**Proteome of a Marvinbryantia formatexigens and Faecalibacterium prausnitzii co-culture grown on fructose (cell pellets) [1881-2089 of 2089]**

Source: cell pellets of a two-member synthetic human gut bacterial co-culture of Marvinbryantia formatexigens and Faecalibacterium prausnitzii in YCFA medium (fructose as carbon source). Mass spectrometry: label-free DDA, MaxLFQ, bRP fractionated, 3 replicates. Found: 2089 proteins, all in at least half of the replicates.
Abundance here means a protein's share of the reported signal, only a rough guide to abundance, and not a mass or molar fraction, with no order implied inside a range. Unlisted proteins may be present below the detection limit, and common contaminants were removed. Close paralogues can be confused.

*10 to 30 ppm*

| id | protein name | matched species |
| --- | --- | --- |
| CS1A02G007400.1.cds1 |  |  |
| CS1A02G097700.1 |  |  |
| CS1B02G011000.1.cds1 |  |  |
| CS5B02G181500.1.cds1 |  |  |
| CS7D02G032000.1.cds1 |  |  |
| CS7D02G083700.1.cds1 |  |  |
| CSU02G028400.1.cds1 |  |  |
| EET58241.1 | 4Fe-4S binding domain protein | Marvinbryantia formatexigens |
| EET58298.1 | aspartyl/glutamyl-tRNA(Asn/Gln) amidotransferase, B subunit | Marvinbryantia formatexigens |
| EET58560.1 | Ppx/GppA phosphatase family protein | Marvinbryantia formatexigens |
| EET58600.1 | hypothetical protein BRYFOR_09436 | Marvinbryantia formatexigens |
| EET58611.1 | beta-lactamase | Marvinbryantia formatexigens |
| EET58621.1 | putative DNA gyrase, B subunit | Marvinbryantia formatexigens |
| EET58650.1 | branched-chain amino acid ABC transporter, permease protein | Marvinbryantia formatexigens |
| EET58661.1 | cobalt ABC transporter, ATP-binding protein | Marvinbryantia formatexigens |
| EET58797.1 | mannitol dehydrogenase domain protein | Marvinbryantia formatexigens |
| EET58901.1 | chromosomal replication initiator protein DnaA | Marvinbryantia formatexigens |
| EET59145.1 | hypothetical protein BRYFOR_08859 | Marvinbryantia formatexigens |
| EET59194.1 | apurinic endonuclease (APN1) | Marvinbryantia formatexigens |
| EET59235.1 | CobW/P47K family protein | Marvinbryantia formatexigens |
| EET59410.1 | peptidase C26 | Marvinbryantia formatexigens |
| EET59598.1 | low molecular weight phosphotyrosine protein phosphatase | Marvinbryantia formatexigens |
| EET59616.1 | purine nucleoside phosphorylase I, inosine and guanosine-specific | Marvinbryantia formatexigens |
| EET59629.1 | hypothetical protein BRYFOR_08487 | Marvinbryantia formatexigens |
| EET59728.1 | 5'-nucleotidase, C-terminal domain protein | Marvinbryantia formatexigens |
| EET59760.1 | putative saccharopine dehydrogenase | Marvinbryantia formatexigens |
| EET59816.1 | tryptophan synthase, alpha subunit | Marvinbryantia formatexigens |
| EET59817.1 | tryptophan synthase, beta subunit | Marvinbryantia formatexigens |
| EET59940.1 | phosphorylase family | Marvinbryantia formatexigens |
| EET59990.1 | condensation domain protein | Marvinbryantia formatexigens |
| EET60000.1 | DNA-binding helix-turn-helix protein | Marvinbryantia formatexigens |
| EET60011.1 | ribosome biogenesis GTPase Era | Marvinbryantia formatexigens |
| EET60032.1 | hypothetical protein BRYFOR_07883 | Marvinbryantia formatexigens |
| EET60078.1 | YigZ family protein | Marvinbryantia formatexigens |
| EET60225.1 | hypothetical protein BRYFOR_07785 | Marvinbryantia formatexigens |
| EET60243.1 | 3-phosphoshikimate 1-carboxyvinyltransferase | Marvinbryantia formatexigens |
| EET60277.1 | ABC transporter, solute-binding protein | Marvinbryantia formatexigens |
| EET60307.1 | DNA-binding helix-turn-helix protein | Marvinbryantia formatexigens |
| EET60450.1 | N-acetylmuramoyl-L-alanine amidase | Marvinbryantia formatexigens |
| EET60542.1 | hypothetical protein BRYFOR_07359 | Marvinbryantia formatexigens |
| EET60559.1 | hypothetical protein BRYFOR_07377 | Marvinbryantia formatexigens |
| EET60574.1 | hypothetical protein BRYFOR_07392 | Marvinbryantia formatexigens |
| EET60575.1 | hypothetical protein BRYFOR_07393 | Marvinbryantia formatexigens |
| EET60578.1 | hypothetical protein BRYFOR_07396 | Marvinbryantia formatexigens |
| EET60579.1 | hypothetical protein BRYFOR_07397 | Marvinbryantia formatexigens |
| EET60580.1 | alcohol dehydrogenase, zinc-containing | Marvinbryantia formatexigens |
| EET60590.1 | phosphocarrier protein HPr family protein | Marvinbryantia formatexigens |
| EET60732.1 | alpha-galactosidase | Marvinbryantia formatexigens |
| EET60809.1 | hypothetical protein BRYFOR_07272 | Marvinbryantia formatexigens |
| EET60981.1 | homoserine O-succinyltransferase | Marvinbryantia formatexigens |
| EET61016.1 | hypothetical protein BRYFOR_07083 | Marvinbryantia formatexigens |
| EET61035.1 | hypothetical protein BRYFOR_07103 | Marvinbryantia formatexigens |
| EET61089.1 | glycosyl hydrolase family 3 N-terminal domain protein | Marvinbryantia formatexigens |
| EET61166.1 | hypothetical protein BRYFOR_06811 | Marvinbryantia formatexigens |
| EET61208.1 | septum formation protein Maf | Marvinbryantia formatexigens |
| EET61224.1 | glycosyl hydrolase, family 31 | Marvinbryantia formatexigens |
| EET61267.1 | LytTr DNA-binding domain protein | Marvinbryantia formatexigens |
| EET61519.1 | Beta-eliminating lyase | Marvinbryantia formatexigens |
| EET61541.1 | cadmium-exporting ATPase | Marvinbryantia formatexigens |
| EET61584.1 | FAD dependent oxidoreductase | Marvinbryantia formatexigens |
| EET61588.1 | DNA mismatch repair domain protein | Marvinbryantia formatexigens |
| EET61598.1 | KH domain protein | Marvinbryantia formatexigens |
| EET61618.1 | alanine racemase | Marvinbryantia formatexigens |
| EET61646.1 | ketose-bisphosphate aldolase | Marvinbryantia formatexigens |
| EET61675.1 | CobQ/CobB/MinD/ParA nucleotide binding domain protein | Marvinbryantia formatexigens |
| EET61685.1 | acyl-phosphate glycerol 3-phosphate acyltransferase | Marvinbryantia formatexigens |
| EET61687.1 | putative FeS-containing Cyanobacterial-specific oxidoreductase | Marvinbryantia formatexigens |
| EET61688.1 | ribose-phosphate diphosphokinase | Marvinbryantia formatexigens |
| EET61706.1 | RecF/RecN/SMC N-terminal domain protein | Marvinbryantia formatexigens |
| EET61715.1 | aldehyde dehydrogenase (NAD) family protein | Marvinbryantia formatexigens |
| EET61772.1 | guanylate kinase | Marvinbryantia formatexigens |
| EET61773.1 | hypothetical protein BRYFOR_06457 | Marvinbryantia formatexigens |
| EET61818.1 | transcriptional regulator NrdR | Marvinbryantia formatexigens |
| EET61820.1 | hypothetical protein BRYFOR_06012 | Marvinbryantia formatexigens |
| EET61853.1 | DNA-binding helix-turn-helix protein | Marvinbryantia formatexigens |
| EET61866.1 | renal dipeptidase family protein | Marvinbryantia formatexigens |
| EET61883.1 | Tat pathway signal sequence domain protein | Marvinbryantia formatexigens |
| EET62013.1 | FCD domain protein | Marvinbryantia formatexigens |
| EET62029.1 | S-adenosylmethionine-dependent methyltransferase, YraL family | Marvinbryantia formatexigens |
| EET62061.1 | hypothetical protein BRYFOR_05724 | Marvinbryantia formatexigens |
| EET62085.1 | putative pyridoxal kinase | Marvinbryantia formatexigens |
| EET62164.1 | UDP-N-acetylglucosamine 1-carboxyvinyltransferase | Marvinbryantia formatexigens |
| EET62319.1 | 50S ribosomal protein L31 | Marvinbryantia formatexigens |
| EET62320.1 | hypothetical protein BRYFOR_05353 | Marvinbryantia formatexigens |
| EET62332.1 | hypothetical protein BRYFOR_05365 | Marvinbryantia formatexigens |
| EET62346.1 | putative Glutamyl-tRNA reductase | Marvinbryantia formatexigens |
| EET62456.1 | hypothetical protein BRYFOR_05491 | Marvinbryantia formatexigens |
| EET62556.1 | flavodoxin | Marvinbryantia formatexigens |
| EET62610.1 | Cof-like hydrolase | Marvinbryantia formatexigens |
| EET62614.1 | tetratricopeptide repeat protein | Marvinbryantia formatexigens |
| EET62652.1 | putative N-acetylneuraminate lyase | Marvinbryantia formatexigens |
| EET62655.1 | ABC transporter, solute-binding protein | Marvinbryantia formatexigens |
| EET62661.1 | Alpha-L-arabinofuranosidase domain protein | Marvinbryantia formatexigens |
| EET62722.1 | ATPase family associated with various cellular activities (AAA) | Marvinbryantia formatexigens |
| EET62726.1 | hypothetical protein BRYFOR_05076 | Marvinbryantia formatexigens |
| EET62727.1 | ABC transporter, solute-binding protein | Marvinbryantia formatexigens |
| EET62792.1 | 4-alpha-glucanotransferase | Marvinbryantia formatexigens |
| EET62846.1 | ABC transporter, solute-binding protein | Marvinbryantia formatexigens |
| EET62876.1 | hypothetical protein BRYFOR_05227 | Marvinbryantia formatexigens |
| EET62927.1 | stage V sporulation protein G | Marvinbryantia formatexigens |
| EET62951.1 | HDIG domain protein | Marvinbryantia formatexigens |
| EET62958.1 | dihydroorotate dehydrogenase 1B | Marvinbryantia formatexigens |
| EET62961.1 | hypothetical protein BRYFOR_05312 | Marvinbryantia formatexigens |
| WP_002593556.1 | helix-turn-helix transcriptional regulator |  |
| WP_005922661.1 | hypothetical protein | Faecalibacterium prausnitzii |
| WP_005928416.1 | AAA family ATPase | Faecalibacterium prausnitzii |
| WP_005928419.1 | WYL domain-containing protein | Faecalibacterium prausnitzii |
| WP_005928437.1 | chorismate synthase | Faecalibacterium prausnitzii |
| WP_005928691.1 | GNAT family N-acetyltransferase | Faecalibacterium prausnitzii |
| WP_005928948.1 | site-specific DNA-methyltransferase | Faecalibacterium prausnitzii |
| WP_005929057.1 | biotin--[acetyl-CoA-carboxylase] ligase | Faecalibacterium prausnitzii |
| WP_005929220.1 | hypothetical protein | Faecalibacterium prausnitzii |
| WP_005929221.1 | DUF4194 domain-containing protein | Faecalibacterium prausnitzii |
| WP_005929314.1 | Bax inhibitor-1/YccA family protein | Faecalibacterium prausnitzii |
| WP_005929354.1 | ATP-binding protein | Faecalibacterium prausnitzii |
| WP_005929355.1 | threonine ammonia-lyase | Faecalibacterium prausnitzii |
| WP_005929521.1 | DEAD/DEAH box helicase family protein | Faecalibacterium prausnitzii |
| WP_005929667.1 | type II toxin-antitoxin system RelE/ParE family toxin | Faecalibacterium prausnitzii |
| WP_005929740.1 | M23 family metallopeptidase | Faecalibacterium prausnitzii |
| WP_005929794.1 | helix-turn-helix transcriptional regulator | Faecalibacterium prausnitzii |
| WP_005929834.1 | GTP pyrophosphokinase family protein | Faecalibacterium prausnitzii |
| WP_005929838.1 | protease Lon-related BREX system protein BrxL | Faecalibacterium prausnitzii |
| WP_005930169.1 | transcription-repair coupling factor | Faecalibacterium prausnitzii |
| WP_005930251.1 | type I 3-dehydroquinate dehydratase | Faecalibacterium prausnitzii |
| WP_005930289.1 | hypothetical protein | Faecalibacterium prausnitzii |
| WP_005930296.1 | glycogen synthase | Faecalibacterium prausnitzii |
| WP_005931791.1 | amino acid ABC transporter ATP-binding protein | Faecalibacterium prausnitzii |
| WP_005932263.1 | NAD(P)H-hydrate dehydratase | Faecalibacterium prausnitzii |
| WP_005932619.1 | 4Fe-4S binding protein | Faecalibacterium prausnitzii |
| WP_005932698.1 | 16S rRNA (cytosine(967)-C(5))-methyltransferase RsmB | Faecalibacterium prausnitzii |
| WP_005932777.1 | DUF4364 family protein | Faecalibacterium prausnitzii |
| WP_005933024.1 | amidohydrolase family protein | Faecalibacterium prausnitzii |
| WP_005933115.1 | 23S rRNA (pseudouridine(1915)-N(3))-methyltransferase RlmH | Faecalibacterium prausnitzii |
| WP_005933423.1 | hypothetical protein | Faecalibacterium prausnitzii |
| WP_005933828.1 | phosphatase | Faecalibacterium prausnitzii |
| WP_005934068.1 | glycoside hydrolase family 2 | Faecalibacterium prausnitzii |
| WP_005934363.1 | HAD hydrolase family protein | Faecalibacterium prausnitzii |
| WP_005934378.1 | hypothetical protein | Faecalibacterium prausnitzii |
| WP_005934460.1 | sodium-dependent transporter | Faecalibacterium prausnitzii |
| WP_005934504.1 | DUF1858 domain-containing protein | Faecalibacterium prausnitzii |
| WP_005934643.1 | twin-arginine translocase TatA/TatE family subunit | Faecalibacterium prausnitzii |
| WP_005934771.1 | type I restriction endonuclease subunit R | Faecalibacterium prausnitzii |
| WP_005934839.1 | DUF624 domain-containing protein | Faecalibacterium prausnitzii |
| WP_005934862.1 | energy-coupling factor transporter transmembrane protein EcfT | Faecalibacterium prausnitzii |
| WP_005934887.1 | DUF1385 domain-containing protein | Faecalibacterium prausnitzii |
| WP_005934930.1 | signal recognition particle protein | Faecalibacterium prausnitzii |
| WP_005934933.1 | pyridoxal-phosphate dependent enzyme | Faecalibacterium prausnitzii |
| WP_005935321.1 | MMPL family transporter | Faecalibacterium prausnitzii |
| WP_005935595.1 | hypothetical protein | Faecalibacterium prausnitzii |
| WP_005935624.1 | SMC family ATPase | Faecalibacterium prausnitzii |
| WP_005935684.1 | hypothetical protein | Faecalibacterium prausnitzii |
| WP_005935873.1 | hypothetical protein | Faecalibacterium prausnitzii |
| WP_005936167.1 | OadG family protein | Faecalibacterium prausnitzii |
| WP_005936290.1 | head protein | Faecalibacterium prausnitzii |
| WP_005936402.1 | ABC transporter substrate-binding protein | Faecalibacterium prausnitzii |
| WP_005936434.1 | hypothetical protein | Faecalibacterium prausnitzii |
| WP_005936437.1 | leucine-rich repeat protein | Faecalibacterium prausnitzii |
| WP_005936626.1 | PTS sugar transporter subunit IIB | Faecalibacterium prausnitzii |
| WP_035393214.1 | esterase family protein | Faecalibacterium prausnitzii |
| WP_035393220.1 | LysR family transcriptional regulator | Faecalibacterium prausnitzii |
| WP_035393230.1 | hypothetical protein | Faecalibacterium prausnitzii |
| WP_035393239.1 | ribonuclease P protein component | Faecalibacterium prausnitzii |
| WP_035393274.1 | aldo/keto reductase | Faecalibacterium prausnitzii |
| WP_035393710.1 | tRNA (adenosine(37)-N6)-threonylcarbamoyltransferase complex ATPase subunit type 1 TsaE | Faecalibacterium prausnitzii |
| WP_035394168.1 | tRNA pseudouridine(55) synthase TruB | Faecalibacterium prausnitzii |
| WP_035394404.1 | PASTA domain-containing protein | Faecalibacterium prausnitzii |
| WP_035394540.1 | MarR family transcriptional regulator | Faecalibacterium prausnitzii |
| WP_035394656.1 | ATP-dependent DNA helicase | Faecalibacterium prausnitzii |
| WP_035394986.1 | DEAD/DEAH box helicase | Faecalibacterium prausnitzii |
| WP_050762769.1 | MATE family efflux transporter | Faecalibacterium prausnitzii |
| WP_082210792.1 | DNA repair protein RadA | Faecalibacterium prausnitzii |
| WP_097770875.1 | tRNA dihydrouridine synthase DusB | Faecalibacterium prausnitzii |
| WP_097771955.1 | 2-dehydropantoate 2-reductase | Faecalibacterium prausnitzii |
| WP_097773713.1 | methylase | Faecalibacterium prausnitzii |
| WP_099357191.1 | xanthine dehydrogenase | Faecalibacterium prausnitzii |
| WP_099357213.1 | rod shape-determining protein MreC | Faecalibacterium prausnitzii |
| WP_099357225.1 | hypothetical protein | Faecalibacterium prausnitzii |
| WP_099357288.1 | CocE/NonD family hydrolase | Faecalibacterium prausnitzii |
| WP_099357306.1 | excinuclease ABC subunit UvrA | Faecalibacterium prausnitzii |

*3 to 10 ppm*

| gene or accession | description | matched species |
| --- | --- | --- |
| CS5A02G505000.2 |  |  |
| CS5D02G306200.1.cds1 |  |  |
| CS6A02G339100.1.cds1 |  |  |
| EET58473.1 | hypothetical protein BRYFOR_09557 | Marvinbryantia formatexigens |
| EET58557.1 | 2-amino-4-hydroxy-6-hydroxymethyldihydropteridine diphosphokinase | Marvinbryantia formatexigens |
| EET58936.1 | hypothetical protein BRYFOR_09042 | Marvinbryantia formatexigens |
| EET58971.1 | hypothetical protein BRYFOR_09077 | Marvinbryantia formatexigens |
| EET59285.1 | transcriptional regulator, GntR family | Marvinbryantia formatexigens |
| EET59580.1 | adapter protein MecA 2 family protein | Marvinbryantia formatexigens |
| EET59871.1 | hypothetical protein BRYFOR_08245 | Marvinbryantia formatexigens |
| EET60076.1 | transglycosylase | Marvinbryantia formatexigens |
| EET60177.1 | AMP-binding enzyme | Marvinbryantia formatexigens |
| EET60636.1 | hypothetical protein BRYFOR_07461 | Marvinbryantia formatexigens |
| EET60655.1 | ABC transporter, ATP-binding protein | Marvinbryantia formatexigens |
| EET61037.1 | Holliday junction DNA helicase RuvA | Marvinbryantia formatexigens |
| EET61063.1 | NOL1/NOP2/sun family protein | Marvinbryantia formatexigens |
| EET61392.1 | thioredoxin-disulfide reductase | Marvinbryantia formatexigens |
| EET62114.1 | family 4 glycosyl hydrolase | Marvinbryantia formatexigens |
| EET62132.1 | oligoendopeptidase F | Marvinbryantia formatexigens |
| EET62180.1 | glycosyltransferase, group 2 family protein | Marvinbryantia formatexigens |
| EET62803.1 | putative glycogen debranching enzyme GlgX | Marvinbryantia formatexigens |
| EET62904.1 | response regulator receiver domain protein | Marvinbryantia formatexigens |
| WP_005929767.1 | hypothetical protein | Faecalibacterium prausnitzii |
| WP_005930401.1 | bifunctional diguanylate cyclase/phosphodiesterase | Faecalibacterium prausnitzii |
| WP_005931481.1 | transglycosylase domain-containing protein | Faecalibacterium prausnitzii |
| WP_005934355.1 | signal peptidase I | Faecalibacterium prausnitzii |
| WP_005934754.1 | O-acetyl-ADP-ribose deacetylase | Faecalibacterium prausnitzii |
| WP_097773098.1 | ParB/RepB/Spo0J family partition protein | Faecalibacterium prausnitzii |
| WP_099357204.1 | RIP metalloprotease RseP | Faecalibacterium prausnitzii |
| WP_099357278.1 | GNAT family N-acetyltransferase | Faecalibacterium prausnitzii |